EIF3G Eukaryotic translation initiation factor 3 subunit G, Gallus gallus

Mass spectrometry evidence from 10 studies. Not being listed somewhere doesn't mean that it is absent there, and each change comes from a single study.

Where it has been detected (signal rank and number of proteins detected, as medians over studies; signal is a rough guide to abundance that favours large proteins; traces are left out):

- DT40 cells | rank 370 of 4100 (1 study)
- chondrogenic micromass culture | rank 580 of 5900 (1 study)
- bursa of Fabricius (Gallus gallus with Reticuloendotheliosis virus) | rank 680 of 5600 (1 study)
- embryonic fibroblasts | rank 460 of 2300 (1 study)
- brain | rank 790 of 6300 (1 study)
- midbrain | rank 800 of 5800 (1 study)
- skeletal muscle | rank 370 of 1000 (1 study)
- liver | rank 980 of 3300 (2 studies, 430 to 1500)
- breast muscle | rank 800 of 1300 (1 study)

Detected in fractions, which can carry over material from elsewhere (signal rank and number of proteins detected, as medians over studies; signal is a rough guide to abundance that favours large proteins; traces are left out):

- DT40 cells, chromatin | rank 890 of 4200 (1 study)

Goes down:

- chondrogenic micromass cultures from chicken embryonic limb bud chondroprogenitor cells; day 6 vs day 1 of chondrogenic culture: 1.7× (n=3)

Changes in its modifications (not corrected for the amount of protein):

- S59 phosphorylation (A0A1D5PV41): chicken embryos (blastoderm); 4 h incubation at 37.8 °C vs diapause: 1.3× higher (n=3)